Title: Mus musculus Large ribosomal subunit protein mL64 (Gadd45gip1)

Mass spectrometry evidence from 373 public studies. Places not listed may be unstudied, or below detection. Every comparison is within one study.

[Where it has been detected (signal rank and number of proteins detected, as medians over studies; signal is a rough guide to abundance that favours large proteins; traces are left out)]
pancreatic cancer cells — rank 940 of 7100 (1 study)
hepatoma cells — rank 1100 of 8600 (1 study)
intestinal crypts — rank 880 of 4100 (1 study)
primary neurons — rank 1400 of 9200 (1 study)
hepatocytes — rank 1300 of 6600 (3 studies, 420 to 4500)
naive CD4+ T cells — rank 1100 of 4200 (2 studies, 970 to 1200)
preCFU-E bone marrow progenitors — rank 1200 of 4400 (1 study)
renal proximal tubule cells — rank 840 of 2000 (1 study)
C2C12 myotubes — rank 1400 of 5300 (2 studies, 1100 to 1700)
cardiomyocytes — rank 1500 of 5800 (2 studies, 1200 to 1800)
KP-1 cells — rank 1200 of 3600 (1 study)
left ventricle — rank 1400 of 4800 (5 studies, 1200 to 2800)
brown adipose tissue — rank 1400 of 4600 (9 studies, middle half 1100 to 1600)
right ventricle — rank 1500 of 4900 (3 studies, 1400 to 2700)
primary hepatocytes — rank 1600 of 4900 (2 studies, 790 to 2300)
Th2 cells — rank 1900 of 7200 (1 study)
large intestine — rank 2000 of 7300 (1 study)
intestinal epithelial cells — rank 2000 of 7300 (1 study)
Neuro-2a cells — rank 1900 of 6900 (3 studies, 860 to 2100)
colon crypt stem cells — rank 930 of 1600 (1 study)
preMegE bone marrow progenitors — rank 1500 of 4200 (1 study)
intestine — rank 2100 of 7800 (2 studies, 1800 to 2300)
immortalized bone marrow-derived macrophages — rank 1600 of 4900 (3 studies, 1400 to 1900)
J774A.1 cells — rank 1800 of 5900 (1 study)
colon absorptive progenitor cells — rank 970 of 1600 (1 study)
skeletal muscle fibers — rank 1000 of 1800 (1 study)
intestinal organoids — rank 1800 of 5300 (2 studies, 1600 to 2000)
adipose tissue — rank 2100 of 6500 (1 study)
BMA3.1A7 cells — rank 2000 of 5500 (1 study)
mini-oocytes — rank 2100 of 6000 (1 study)
jejunum — rank 2300 of 6700 (2 studies, 2100 to 2400)
colon epithelium (Mus musculus with Citrobacter rodentium) — rank 2200 of 6300 (1 study)
heart — rank 1800 of 4100 (27 studies, middle half 1500 to 2000)
hippocampal neurons — rank 2500 of 8000 (1 study)
neuroblastoma tumor — rank 2600 of 8200 (2 studies, 2500 to 2700)
colon epithelial cells — rank 2200 of 5800 (4 studies, 1900 to 3100)
CD4+ T cells — rank 2400 of 7100 (5 studies, 2000 to 3500)
KPK cells — rank 1700 of 3700 (1 study)
pluripotent stem cells — rank 2400 of 7000 (1 study)
soleus muscle — rank 2000 of 4800 (5 studies, 1000 to 2500)
colon — rank 2600 of 8200 (4 studies, 1800 to 3500)
hematopoietic progenitor cells — rank 2400 of 6600 (1 study)
astrocytes — rank 2400 of 6800 (2 studies, 1900 to 2900)
sperm — rank 1800 of 4000 (2 studies, 140 to 3600)
Th17 cells — rank 2300 of 6000 (1 study)
skeletal muscle — rank 1800 of 3800 (7 studies, 1300 to 2800)
glomerulus — rank 2300 of 6100 (3 studies, 2100 to 2700)
tibialis anterior muscle — rank 1600 of 3000 (1 study)
diaphragm — rank 2400 of 6100 (1 study)
oocytes — rank 2100 of 4800 (2 studies, 1500 to 2700)
heart infarct border zone — rank 1600 of 2900 (1 study)
Hepa 1-6 cells — rank 2400 of 6100 (2 studies, 2000 to 2800)
primary myoblasts — rank 2200 of 5000 (2 studies, 1700 to 2700)
left atrium — rank 2300 of 5300 (2 studies, 2000 to 2600)
kidney — rank 2400 of 6000 (15 studies, middle half 2200 to 2800)
C2C12 cells — rank 2500 of 6100 (2 studies, 1800 to 3200)
liver-recruited macrophages — rank 2200 of 4600 (1 study)
ML-1 cells — rank 2700 of 7000 (1 study)
small intestine — rank 2500 of 6000 (2 studies, 2300 to 2700)
small intestine epithelium — rank 2100 of 4200 (2 studies, 1900 to 2400)
kidney tubules — rank 2600 of 6600 (1 study)
MEF cells — rank 2300 of 5100 (1 study)
cortical neurons — rank 2500 of 5800 (4 studies, 1500 to 4700)
osteoclasts — rank 1900 of 3500 (1 study)
Y1 cells — rank 1900 of 3400 (1 study)
right atrium — rank 2500 of 5500 (2 studies, 2200 to 2700)
cardiac outflow tract — rank 2600 of 6200 (1 study)
cultured hippocampal neurons — rank 2200 of 4400 (1 study)
cancer-associated fibroblasts — rank 2500 of 5500 (1 study)
embryonic fibroblasts — rank 2700 of 6400 (16 studies, middle half 2500 to 3200)
RAW264.7 cells — rank 2500 of 5300 (3 studies, 1800 to 2800)
Hoxb8 progenitor cells — rank 2300 of 4800 (1 study)
mast cells — rank 2800 of 6600 (1 study)
kidney medullary cells — rank 2200 of 4200 (1 study)
CD8+ T cells — rank 2800 of 6800 (12 studies, middle half 2300 to 3600)
mIMCD-3 cells — rank 2400 of 5100 (2 studies)
blastocyst — rank 2500 of 5200 (2 studies, 2100 to 2800)
marginal zone B cells — rank 2400 of 4900 (1 study)
splenic marginal zone B cells — rank 2400 of 4900 (1 study)
Ba/F3 cells — rank 2600 of 5700 (1 study)
gastrocnemius muscle — rank 2200 of 4100 (3 studies, 1800 to 2900)
liver — rank 2600 of 5500 (55 studies, middle half 2100 to 2900)
full-grown oocytes — rank 2300 of 4200 (1 study)
RAW264.7 cells (Mus musculus with Streptococcus suis) — rank 1900 of 2800 (1 study)
proximal colon — rank 2700 of 5900 (1 study)
BV-2 cells — rank 2800 of 6200 (3 studies, 2400 to 3000)
muscle-tendon junction — rank 2100 of 3400 (1 study)
subcutaneous adipose tissue — rank 3300 of 8700 (1 study)
LLC cells — rank 2600 of 5500 (1 study)
pancreatic islets — rank 3300 of 8500 (2 studies, 2700 to 3900)
CLU177 cells — rank 2300 of 4100 (1 study)
blood progenitor cells — rank 3300 of 8300 (1 study)
spermatogonia — rank 3100 of 7300 (1 study)
muscle stem cells — rank 2800 of 5900 (2 studies, 2500 to 3200)
induced regulatory T cells — rank 2300 of 3800 (1 study)
thymus — rank 2800 of 5700 (2 studies, 2000 to 3600)
visceral adipose tissue — rank 3500 of 8700 (1 study)
gonadal white adipocytes — rank 3300 of 7600 (1 study)
activated CD4+ T cells — rank 2600 of 4600 (2 studies, 2500 to 2700)
retina — rank 3000 of 6100 (2 studies, 1800 to 4200)
B16-F10 cells — rank 3300 of 7400 (1 study)
heart left ventricle — rank 2700 of 5000 (3 studies, 1200 to 3100)
muscle — rank 2300 of 3500 (1 study)
lung tumor — rank 2900 of 5500 (1 study)
lymph node T cells — rank 3300 of 7000 (1 study)
peritoneal exudate cells — rank 2700 of 4700 (1 study)
embryonic stem cells — rank 2900 of 5200 (19 studies, middle half 2300 to 3300)
GT1-7 cells — rank 2400 of 3700 (1 study)
forebrain excitatory neurons — rank 2700 of 4700 (1 study)
dorsal root ganglion — rank 3600 of 7900 (3 studies, 3500 to 3800)
ovary — rank 3600 of 7900 (1 study)
NIH-3T3 cells — rank 3000 of 5700 (5 studies, 2800 to 3700)
spinal cord stem cell cultures — rank 2800 of 4900 (1 study)
fibroblasts — rank 3200 of 6400 (2 studies, 3000 to 3500)
gastric epithelial cells — rank 2700 of 4400 (1 study)
cytotoxic T cells — rank 3200 of 6300 (2 studies, 3000 to 3500)
gonadal adipose tissue — rank 3300 of 6400 (1 study)
T-cell blasts — rank 2600 of 4100 (1 study)
B16 cells — rank 3100 of 5600 (1 study)
distal colon — rank 3200 of 6000 (1 study)
splenic red pulp macrophages — rank 3300 of 6400 (1 study)
spleen — rank 3800 of 8100 (7 studies, 2200 to 5100)
Pfa1 cells — rank 2700 of 4100 (1 study)
cecum — rank 2800 of 4200 (1 study)
macrophages — rank 3100 of 5500 (2 studies, 2700 to 3600)
bone marrow-derived macrophages — rank 3400 of 6200 (5 studies, 2300 to 4500)
T cells — rank 3500 of 6800 (2 studies, 3400 to 3700)
peritoneal mast cells — rank 2900 of 4700 (1 study)
neural stem cells — rank 2800 of 4000 (3 studies, 2000 to 3400)
peritoneal macrophages — rank 3600 of 6800 (1 study)
activated splenocytes — rank 3100 of 5000 (1 study)
MutuDC cells — rank 3600 of 6400 (1 study)
spermatocytes — rank 3700 of 7000 (1 study)
cerebral cortex — rank 3700 of 7000 (5 studies, 2900 to 4600)
podocytes — rank 3800 of 7400 (1 study)
pancreas — rank 3900 of 7400 (2 studies, 3200 to 4500)
cultured microglia — rank 3800 of 7000 (1 study)
hippocampus — rank 3700 of 6600 (11 studies, middle half 3100 to 4200)
bone marrow — rank 3900 of 7600 (2 studies, 3300 to 4500)
ileum — rank 3500 of 6100 (1 study)
round spermatids — rank 3800 of 7000 (1 study)
IMG microglial cells — rank 4000 of 7700 (2 studies, 3500 to 4500)
tenocytes — rank 3600 of 6200 (1 study)
femur — rank 3700 of 6200 (1 study)
brain — rank 3800 of 6800 (16 studies, middle half 3200 to 4500)
MIN6 cells — rank 4200 of 8300 (1 study)
brain endothelial cells — rank 4000 of 7200 (1 study)
thalamus — rank 4400 of 8800 (1 study)
pancreatic epithelial cells — rank 3400 of 5400 (1 study)
embryo — rank 3400 of 5400 (2 studies, 2900 to 3900)
microglia — rank 3900 of 6800 (4 studies, 2600 to 5100)
stomach — rank 4100 of 7700 (3 studies, 3900 to 4400)
dentate gyrus — rank 3200 of 4700 (1 study)
activated B cells — rank 4100 of 7800 (2 studies, 3300 to 5000)
cerebellum — rank 3900 of 6900 (3 studies, 3100 to 4900)
lung adenocarcinoma cells — rank 3500 of 5500 (1 study)
B cells — rank 4000 of 6900 (3 studies, 1800 to 4800)
hypothalamus — rank 4000 of 7100 (2 studies, 4000 to 4100)
bEnd.3 cells — rank 3500 of 5300 (2 studies)
spinal cord macrophages — rank 4400 of 8400 (1 study)
CGR8 cells — rank 3800 of 6000 (1 study)
E0771 cells — rank 3800 of 6000 (1 study)
glomeruli — rank 5100 of 9700 (1 study)
gastruloids — rank 3800 of 5500 (1 study)
testis — rank 4800 of 8400 (3 studies, 4700 to 6200)
pelvis — rank 4100 of 6100 (1 study)
striatum — rank 4400 of 6700 (2 studies, 3800 to 4900)
prefrontal cortex — rank 4300 of 6400 (1 study)
anterior presomitic mesoderm — rank 4700 of 7500 (1 study)
forearm bone — rank 4400 of 6400 (1 study)
posterior presomitic mesoderm — rank 4800 of 7400 (1 study)
somites — rank 4900 of 7500 (1 study)
thoracic aorta — rank 5000 of 7900 (1 study)

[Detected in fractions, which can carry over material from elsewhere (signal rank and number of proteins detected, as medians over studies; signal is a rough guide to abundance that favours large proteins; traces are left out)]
heart, mitochondria — rank 300 of 1300 (3 studies, 220 to 340)
Engelbreth-Holm-Swarm sarcoma, extracellular matrix — rank 400 of 1600 (1 study)
brown adipocytes, mitochondria — rank 600 of 3200 (1 study)
hippocampus, autophagic vesicles — rank 550 of 1800 (1 study)
GT1-7 cells, mitochondria — rank 810 of 3400 (1 study)
heart left ventricle, soluble fraction — rank 950 of 3800 (1 study)
mesothelial cells, membranes — rank 1200 of 6000 (1 study)
GT1-7 cells, light organelle pellet — rank 990 of 3500 (1 study)
brown adipose tissue, mitochondria — rank 1200 of 4300 (1 study)
small intestinal epithelial cells, membranes — rank 1600 of 6400 (1 study)
bone marrow, membranes — rank 2100 of 8500 (1 study)

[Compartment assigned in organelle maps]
mitochondrion — E14TG2a cells

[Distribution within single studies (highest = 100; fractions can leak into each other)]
left ventricle 100, right ventricle 80, left atrium 46, right atrium 38
kidney 100, lung 47, thymus 43, spleen 35
blastocyst 100, 8-cell embryo 41, morula 40, 4-cell embryo 36, down to late 1-cell embryo 22
BV-2 cells 100, cultured microglia 29, microglia 17
heart 100, liver 95, large intestine 70, kidney 64, down to lung 16
fractions of 4T1 cells: motile vesicles 100, blebbisomes 36, 2800 g pellet 18, large extracellular vesicles 4

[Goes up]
primary B cells from mouse lymph nodes | activated vs naive | 1.8-fold (n=3)
B cells purified from lymph nodes of adult C57BL/6 mice | anti-CD40 + IL-4 (40 h) vs naive | 2.7-fold (n=3)
B cells purified from lymph nodes of adult C57BL/6 mice | anti-IgM (40 h) vs naive | 2-fold (n=3)
B cells purified from lymph nodes of adult C57BL/6 mice | anti-IgM + anti-CD40 (40 h) vs naive | 2.1-fold (n=3)
B cells purified from lymph nodes of adult C57BL/6 mice | anti-IgM + anti-CD40 + IL-4 (40 h) vs naive | 2.5-fold (n=3)
B cells purified from lymph nodes of adult C57BL/6 mice | anti-IgM + IL-4 (40 h) vs naive | 2.8-fold (n=3)
CD8+ T cells from wild-type mice | CD3/CD28 stimulation for 48 h vs not stimulated, Foxk1 knockout | 2.3-fold (n=4)
mouse embryonic fibroblasts and early iPSC colonies during reprogramming with Yamanaka factors | CYLD-deficient vs wild-type, day 3 of reprogramming | 1.8-fold (n=3)
mouse embryonic fibroblasts and early iPSC colonies during reprogramming with Yamanaka factors | CYLD-deficient vs wild-type, day 4 of reprogramming | 1.8-fold (n=3)
mouse embryonic fibroblasts and early iPSC colonies during reprogramming with Yamanaka factors | day 3 vs day 0 of reprogramming, wild-type | 1.8-fold (n=3)
mouse embryonic fibroblasts and early iPSC colonies during reprogramming with Yamanaka factors | day 3 vs day 0 of reprogramming, CYLD-deficient | 1.8-fold (n=3)
mouse E14Tg2a embryonic stem cells | serum/LIF steady state vs 2iL ground state | quantified only in SL steady state (n=3)
mouse E14Tg2a embryonic stem cells | 2iL to serum/LIF for 1 day vs 2iL | quantified only in SL day 1 (n=3)
forepaws of mice | RDEB vs wild type, 3-4 weeks old | quantified only in RDEB 4 wk (n=3)
gastrocnemius muscle of adult male mice | COX10 knockout vs wild type | 3.2-fold (n=3)
Percoll-purified mitochondria from hearts of mice | Lrpprc knockout vs control | 3.3-fold (n=3)
kidney of adult male C57Bl6 mice | 30% caloric restriction vs ad libitum feeding, both with vehicle | quantified only in restriction + vehicle (n=5)
kidney of C57BL/6J mice | 4 weeks vs 1 week of age | 1.7-fold (n=10)
leukemia stem cell-enriched GFP+Kit+ bone marrow cells from mice transplanted with LSK cells transduced with an oncogene | AML1-ETO-driven vs MLL-AF9-driven leukemia | 1.6-fold (n=4)
liver of mice | liver-specific Lonp1 knockout vs wild type | 2.6-fold (n=3)
liver of male C57BL/6J mice | cold (5 °C) vs thermoneutral (30 °C), 3 weeks | 1.6-fold (n=8)
oocyte-like cells (mini-oocytes) induced in culture from mouse embryonic stem cells vs fully grown oocytes collected from ovaries of mice | 4F mini-oocytes (day 21) vs in vivo fully grown oocytes | 1.6-fold (n=3)
sorted male germ cells from mouse testis | zygotene vs leptotene spermatocytes | 1.5-fold (n=3)
subcutaneous white adipose tissue of male C57BL/6J mice | cold (5 °C) vs thermoneutral (30 °C), 3 weeks | 3.2-fold (n=5)

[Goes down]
interscapular brown adipose tissue of mice | high-fat diet vs normal chow diet | 1.5-fold (n=4)
C2C12 mouse myotubes | sorafenib vs DMSO | 2.1-fold (n=3)
in vitro activated cytotoxic T lymphocytes from mouse, maintained in IL-2 | Usp30 knockout vs wild type, IL-2 maintained | 18-fold (n=4)
in vitro activated cytotoxic T lymphocytes from mouse, maintained in IL-2 | Usp30 knockout vs wild type, both restimulated with anti-CD3 for 4.5 h | 6.7-fold (n=4)
in vitro activated cytotoxic T lymphocytes from mouse, maintained in IL-2 | Usp30 knockout vs wild type, both restimulated with anti-CD3 for 4.5 h plus cycloheximide | 5.4-fold (n=4)
mouse embryonic fibroblasts | 1.5 mM IMT (48 h) vs untreated control | quantified only in control siRNA (n=4)
epiblast-like cells differentiated for 48 h from mouse J1 embryonic stem cells vs naive mouse J1 embryonic stem cells cultured in 2i/LIF | epiblast-like cells (48 h differentiation) vs naive embryonic stem cells, both wild type | 7.8-fold (n=3)
ultrapure mitochondria isolated from hearts of 17-week-old mice | Ssbp1 knockout vs control | 2.2-fold (n=5)
Percoll-purified mitochondria from hearts of mice | Twnk knockout vs control | quantified only in Twnk control (n=3)
NP-40 soluble fraction of left ventricles of 14-17 week old mice | Rbm20 P635L knock-in vs wild type | 1.5-fold (n=6)
NP-40 soluble fraction of left ventricles of 14-17 week old mice | Rbm20 R636Q knock-in vs wild type | 1.4-fold (n=6)
liver tissue of adult male C57BL/6N mice on a chow diet | IMT vs vehicle, both on a chow diet | 4.4-fold (n=3)
liver tissue of adult male C57BL/6N mice on a high-fat diet | IMT vs vehicle, both on a high-fat diet | 4.9-fold (n=3)
ultrapure mitochondria isolated from liver of adult male C57BL/6N mice on a chow diet | IMT vs vehicle, both on a chow diet | 6.1-fold (n=3)
ultrapure mitochondria isolated from liver of adult male C57BL/6N mice on a high-fat diet | IMT vs vehicle, both on a high-fat diet | 5.7-fold (n=3)
oocytes isolated from mouse ovaries | postnatal day 15 vs day 10 | 1.7-fold (n=6)
primary hepatocytes isolated from liver of adult male C57BL/6NTac mice and 2D-cultured vs liver of adult male C57BL/6NTac mice | 24 h 2D culture of primary hepatocytes vs whole liver | 1.8-fold (n=8)
proximal colon of mice | treated vs untreated | 2.1-fold (n=8)
spleen of C57BL/6J mice | 4 weeks vs 1 week of age | 1.5-fold (n=10)

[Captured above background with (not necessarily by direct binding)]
antibody-guided proximity-labeling pull-downs from mouse RAW264.7 macrophage cells | SSBP1 antibody vs PABPC1 antibody | 3-fold (n=3)

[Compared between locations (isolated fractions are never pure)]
extracellular vesicles from mouse 4T1 breast cancer cells | MoVes vs large EVs | 23-fold higher (n=3)
Mus musculus | kidney vs brain | 1.5-fold higher (n=2)
Mus musculus nuclear extract | kidney vs liver, ZT7 | 2-fold higher (n=3)
heart tissue of mice | left atrium vs left ventricle | 2.1-fold lower (n=3)
Mus musculus | liver vs brain | 1.6-fold higher (n=2)
Mus musculus | lung vs kidney | 2.5-fold lower (n=3)
heart tissue of mice | right atrium vs right ventricle | 2-fold lower (n=3)

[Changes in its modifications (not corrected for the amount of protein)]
S39 phosphorylation (Q9CR59): mouse 3T3-L1 adipocytes differentiated in culture | dexamethasone vs untreated, both insulin-stimulated | 1.6-fold higher (n=4)